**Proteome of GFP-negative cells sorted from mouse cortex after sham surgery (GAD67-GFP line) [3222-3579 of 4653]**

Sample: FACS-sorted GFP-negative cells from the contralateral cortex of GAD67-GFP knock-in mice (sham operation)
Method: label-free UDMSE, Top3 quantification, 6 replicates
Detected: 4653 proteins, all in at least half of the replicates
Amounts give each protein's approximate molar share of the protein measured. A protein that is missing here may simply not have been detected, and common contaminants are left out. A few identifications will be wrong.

rank	gene name	protein id	share (ppm)
3222	Ncapg2	Q6DFV1	58
3223	Arhgap30	Q640N3	58
3224	Magt1	Q9CQY5	58
3225	Zmynd11	Q8R5C8	58
3226	Mphosph8	Q3TYA6	58
3227	Lrrc7	Q80TE7	58
3228	Col6a1	Q04857	58
3229	Spg11	Q3UHA3	58
3230	Mknk1	O08605	58
3231	Rab3c	P62823	58
3232	Zcchc8	Q9CYA6	58
3233	Timm23	Q9WTQ8	58
3234	Luzp1	Q8R4U7	58
3235	Edrf1	Q6GQV7	58
3236	Supt4h1a	P63271	58
3237	Atp8a1	P70704	58
3238	Nacad	Q5SWP3	57
3239	Ppp4c	P97470	57
3240	Cdc40	Q9DC48	57
3241	Naa10	Q9QY36	57
3242	Rragc	Q99K70	57
3243	Rps19bp1	Q8C6B9	57
3244	Slc4a8	Q8JZR6	57
3245	Npepl1	Q6NSR8	57
3246	Ltn1	Q6A009	57
3247	Cma1	P21844	57
3248	Naa15	Q80UM3	57
3249	Kntc1	Q8C3Y4	57
3250	Plin3	Q9DBG5	57
3251	Crmp1	P97427	57
3252	Cux2	P70298	57
3253	Otogl	F7A4A7	57
3254	Map2k4	P47809	57
3255	Gtf3c2	Q8BL74	57
3256	Epg5	Q80TA9	57
3257	Zfhx4	Q9JJN2	57
3258	Cemip2	Q5FWI3	57
3259	Lgals3bp	Q07797	57
3260	Phka1	P18826	57
3261	Senp7	Q8BUH8	57
3262	Flot2	Q60634	57
3263	Mbd3	Q9Z2D8	57
3264	Snx17	Q8BVL3	57
3265	Kdm5d	Q62240	57
3266	Ppif	Q99KR7	57
3267	Gk	Q64516	57
3268	Cdc42bpa	Q3UU96	57
3269	Uba5	Q8VE47	57
3270	Ube2t	Q9CQ37	57
3271	Ash2l	Q91X20	57
3272	Mx1	P09922	56
3273	Piezo1	E2JF22	56
3274	Cd2ap	Q9JLQ0	56
3275	Psmb10	O35955	56
3276	Kdm5a	Q3UXZ9	56
3277	Znf592	Q8BHZ4	56
3278	Elac2	Q80Y81	56
3279	Psph	Q99LS3	56
3280	Kif21a	Q9QXL2	56
3281	S100a14	Q9D2Q8	56
3282	Sim1	Q61045	56
3283	Ilkap	Q8R0F6	56
3284	Ttll7	A4Q9F0	56
3285	Tdrkh	Q80VL1	56
3286	Nebl	Q9DC07	56
3287	Purg	Q8R4E6	56
3288	Ipo9	Q91YE6	56
3289	Ccdc6	D3YZP9	56
3290	Ppil2	Q9D787	56
3291	Sorcs3	Q8VI51	56
3292	Ccnk	O88874	56
3293	Rps6ka4	Q9Z2B9	56
3294	Cfap57	Q9D180	56
3295	Rbm45	Q8BHN5	56
3296	Tmem106b	Q80X71	56
3297	Brox	Q8K2Q7	56
3298	Os9	Q8K2C7	56
3299	Bicdl2	Q8CHW5	56
3300	H2bc21	Q64524	56
3301	Gpx4	O70325	56
3302	Skt	A2AQ25	56
3303	Tmcc3	Q8R310	56
3304	Psmg1	Q9JK23	56
3305	Fut8	Q9WTS2	56
3306	Rhot1	Q8BG51	56
3307	Dscaml1	Q4VA61	56
3308	Ubr2	Q6WKZ8	56
3309	Stat1	P42225	56
3310	Ralgapa2	A3KGS3	56
3311	Stn1	Q8K2X3	56
3312	Armc6	Q8BNU0	56
3313	Akr7a2	Q8CG76	56
3314	Serpinb1a	Q9D154	55
3315	Bcorl1	A2AQH4	55
3316	Rab3gap2	Q8BMG7	55
3317	Cux1	P70403	55
3318	Ppp2r5e	Q61151	55
3319	Plod3	Q9R0E1	55
3320	Phax	Q9JJT9	55
3321	Fam107b	Q3TGF2	55
3322	Gmds	Q8K0C9	55
3323	Gle1	Q8R322	55
3324	Git1	Q68FF6	55
3325	Arfgap1	Q9EPJ9	55
3326	Git2	Q9JLQ2	55
3327	Ppp6r1	Q7TSI3	55
3328	Ftsj3	Q9DBE9	55
3329	Fbxo22	Q78JE5	55
3330	Caskin2	Q8VHK1	55
3331	Stambpl1	Q76N33	55
3332	Rdh14	Q9ERI6	55
3333	Slc35b2	Q91ZN5	55
3334	Adpgk	Q8VDL4	55
3335	Cdc42bpg	Q80UW5	55
3336	Ero1a	Q8R180	55
3337	Atl3	Q91YH5	55
3338	Pdxdc1	Q99K01	54
3339	Ep300	B2RWS6	54
3340	Ftl1	P29391	54
3341	Uchl5	Q9WUP7	54
3342	Stx5	Q8K1E0	54
3343	Fgfr4	Q03142	54
3344	Umps	P13439	54
3345	Hsd17b8	P50171	54
3346	Trmt1l	A2RSY6	54
3347	Ambra1	A2AH22	54
3348	C1qc	Q02105	54
3349	Tmem35a	Q9D328	54
3350	Clptm1l	Q8BXA5	54
3351	Umodl1	Q5DID3	54
3352	Prr3	Q811B5	54
3353	Camsap2	Q8C1B1	54
3354	Nudt16	Q6P3D0	54
3355	Tnks1bp1	P58871	54
3356	Mrgbp	Q9DAT2	54
3357	Chmp6	P0C0A3	54
3358	Mpdu1	Q9R0Q9	54
3359	Mtfr1l	Q9CWE0	54
3360	Ehd3	Q9QXY6	54
3361	Vcpip1	Q8CDG3	54
3362	Pbdc1	Q9D0B6	54
3363	Dhtkd1	A2ATU0	54
3364	Sorcs2	Q9EPR5	53
3365	Rtn1	Q8K0T0	53
3366	Actn3	O88990	53
3367	Pde3b	Q61409	53
3368	Ptprs	B0V2N1	53
3369	Stk31	Q99MW1	53
3370	Phf6	Q9D4J7	53
3371	Anapc5	Q8BTZ4	53
3372	Insrr	Q9WTL4	53
3373	Ip6k1	Q6PD10	53
3374	Mag	P20917	53
3375	Lyar	Q08288	53
3376	Bcam	Q9R069	53
3377	Usp47	Q8BY87	53
3378	Rasgrp1	Q9Z1S3	53
3379	Snx4	Q91YJ2	53
3380	Zfat	Q7TS63	53
3381	Gbp3	Q61107	53
3382	Kat7	Q5SVQ0	53
3383	Scn8a	Q9WTU3	53
3384	Chd2	E9PZM4	53
3385	Selenoh	Q3UQA7	53
3386	Iws1	Q8C1D8	53
3387	Dlgap4	B1AZP2	53
3388	Sp110	Q8BVK9	53
3389	Rabep1	O35551	53
3390	Zmiz1	Q6P1E1	53
3391	Pitrm1	Q8K411	53
3392	Stab1	Q8R4Y4	53
3393	Tacc1	Q6Y685	53
3394	Mov10	P23249	53
3395	Magoh	P61327	53
3396	Naxe	Q8K4Z3	52
3397	Pdcd11	Q6NS46	52
3398	Chd6	A3KFM7	52
3399	Rprd2	Q6NXI6	52
3400	Unc13b	Q9Z1N9	52
3401	Mcf2l	Q64096	52
3402	Slc12a9	Q99MR3	52
3403	Afg2a	Q3UMC0	52
3404	Osbpl3	Q9DBS9	52
3405	Gfpt1	P47856	52
3406	Dip2a	Q8BWT5	52
3407	Hagh	Q99KB8	52
3408	Nlrp9b	Q66X22	52
3409	Tnfaip8l2	Q9D8Y7	52
3410	Rheb	Q921J2	52
3411	Abca6	Q8K441	52
3412	Smg7	Q5RJH6	52
3413	Sh3kbp1	Q8R550	52
3414	Xdh	Q00519	52
3415	Cul1	Q9WTX6	52
3416	Lnpep	Q8C129	52
3417	Pcyt1b	Q811Q9	52
3418	Vps52	Q8C754	52
3419	Shc1	P98083	52
3420	Tenm2	Q9WTS5	52
3421	Iscu	Q9D7P6	52
3422	Cct6b	Q61390	52
3423	Myh8	P13542	52
3424	Ppp1cc	P63087	52
3425	Col28a1	Q2UY11	52
3426	Nav1	Q8CH77	52
3427	Mcm7	Q61881	52
3428	Morc2a	Q69ZX6	52
3429	Padi2	Q08642	52
3430	Gmpr2	Q99L27	52
3431	Pdgfra	P26618	52
3432	Nos3	P70313	51
3433	Mvd	Q99JF5	51
3434	Sh3pxd2a	O89032	51
3435	Hbb-b2	P02089	51
3436	Synj2	Q9D2G5	51
3437	Pak1ip1	Q9DCE5	51
3438	Ctnna2	Q61301	51
3439	Drc7	Q6V3W6	51
3440	Vwa5b1	A9Z1V5	51
3441	Nlrp5	Q9R1M5	51
3442	Vps54	Q5SPW0	51
3443	Stk10	O55098	51
3444	Galk2	Q68FH4	51
3445	Pgm3	Q9CYR6	51
3446	Abca8a	Q8K442	51
3447	Smpd4	Q6ZPR5	51
3448	Ctps1	P70698	51
3449	Ttc33	Q9D6K7	51
3450	Iqce	Q6PCQ0	51
3451	Ano2	Q8CFW1	51
3452	Prph	P15331	51
3453	Usp29	Q9ES63	51
3454	Ppp1r14b	Q62084	51
3455	Nudt2	P56380	51
3456	Fndc3a	Q8BX90	51
3457	Bles03	Q8VD62	50
3458	Tbc1d15	Q9CXF4	50
3459	Map4k5	Q8BPM2	50
3460	Snip1	Q8BIZ6	50
3461	Dock7	Q8R1A4	50
3462	Acot9	Q9R0X4	50
3463	Herc6	F2Z461	50
3464	Cfap74	Q3UY96	50
3465	Inppl1	Q6P549	50
3466	Pml	Q60953	50
3467	Ly86	O88188	50
3468	Ergic3	Q9CQE7	50
3469	Odr4	Q4PJX1	50
3470	Lactb2	Q99KR3	50
3471	Hat1	Q8BY71	50
3472	Mtatp8	P03930	50
3473	Stx12	Q9ER00	50
3474	Gtf2ird2	Q99NI3	50
3475	Isoc1	Q91V64	50
3476	Ttbk2	Q3UVR3	50
3477	Ndufa12	Q7TMF3	50
3478	Grm3	Q9QYS2	50
3479	Smarcd3	Q6P9Z1	50
3480	Gripap1	Q8VD04	50
3481	Ppargc1a	O70343	50
3482	Stk4	Q9JI11	50
3483	Folh1	O35409	50
3484	Lrrc8c	Q8R502	50
3485	Praf2	Q9JIG8	49
3486	Bzw2	Q91VK1	49
3487	Phactr1	Q2M3X8	49
3488	Samd9l	Q69Z37	49
3489	Dab2ip	Q3UHC7	49
3490	Kif2b	Q8C0N1	49
3491	Mcrip1	Q3UGS4	49
3492	Ago3	Q8CJF9	49
3493	Sorbs2	Q3UTJ2	49
3494	Muc2	Q80Z19	49
3495	Ube2e3	P52483	49
3496	Cdk5rap3	Q99LM2	49
3497	Psmb2	Q9R1P3	49
3498	Lancl1	O89112	49
3499	Mfge8	P21956	49
3500	Gnpda2	Q9CRC9	49
3501	Atox1	O08997	49
3502	Epm2aip1	Q8VEH5	49
3503	Camsap3	Q80VC9	49
3504	Gnal	Q8CGK7	49
3505	Cul7	Q8VE73	49
3506	Ogfr	Q99PG2	49
3507	Dcxr	Q91X52	49
3508	Rab43	Q8CG50	49
3509	Cadps	Q80TJ1	49
3510	Itsn1	Q9Z0R4	49
3511	Ncf2	O70145	49
3512	Crlf3	Q9Z2L7	49
3513	Eogt	Q8BYW9	49
3514	Nos1	Q9Z0J4	49
3515	Mef2a	Q60929	49
3516	Atp8a2	P98200	49
3517	Igsf10	Q3V1M1	49
3518	Shroom2	A2ALU4	49
3519	Inpp1	P49442	49
3520	Ap3b1	Q9Z1T1	49
3521	Pkd1	O08852	49
3522	Hsd11b1	P50172	49
3523	Ankrd13a	Q80UP5	48
3524	Pafah1b2	Q61206	48
3525	Ulk3	Q3U3Q1	48
3526	Zmym4	A2A791	48
3527	Gigyf2	Q6Y7W8	48
3528	Thoc3	Q8VE80	48
3529	Agpat5	Q9D1E8	48
3530	Mxra7	Q9CZH7	48
3531	Nelfe	P19426	48
3532	Rlim	Q9WTV7	48
3533	Abcb4	P21440	48
3534	Rexo2	Q9D8S4	48
3535	Sh3bp1	P55194	48
3536	Ccdc110	Q3V125	48
3537	Uqcc2	Q9CQY6	48
3538	Fcgr1	P26151	48
3539	Spryd4	Q91WK1	48
3540	Pdk1	Q8BFP9	48
3541	Fhod1	Q6P9Q4	48
3542	Eefsec	Q9JHW4	48
3543	Stom	P54116	48
3544	Tbp	P29037	48
3545	Znf830	Q8R1N0	48
3546	Hspbp1	Q99P31	47
3547	Adsl	P54822	47
3548	Nceh1	Q8BLF1	47
3549	Gprin1	Q3UNH4	47
3550	Niban1	Q3UW53	47
3551	Arl6ip4	Q9JM93	47
3552	Ankle2	Q6P1H6	47
3553	Gigyf1	Q99MR1	47
3554	Kif26b	Q7TNC6	47
3555	Acy1	Q99JW2	47
3556	Gatd1	Q8BFQ8	47
3557	Bahcc1	Q3UHR0	47
3558	Kif1a	P33173	47
3559	Ccdc150	Q8CDI7	47
3560	Ptprd	Q64487	47
3561	Tspan14	Q8QZY6	47
3562	Spta1	P08032	47
3563	Utp20	Q5XG71	47
3564	Memo1	Q91VH6	47
3565	Tubgcp2	Q921G8	47
3566	Cul2	Q9D4H8	47
3567	Fam83g	Q5SWY7	47
3568	Trpv3	Q8K424	47
3569	Xpo5	Q924C1	47
3570	Daam2	Q80U19	47
3571	Alg5	Q9DB25	47
3572	Gstz1	Q9WVL0	47
3573	Xab2	Q9DCD2	47
3574	Myorg	Q69ZQ1	47
3575	Ate1	Q9Z2A5	46
3576	Kiaa1328	Q6NZK5	46
3577	Plbd2	Q3TCN2	46
3578	Rhoq	Q8R527	46
3579	Far1	Q922J9	46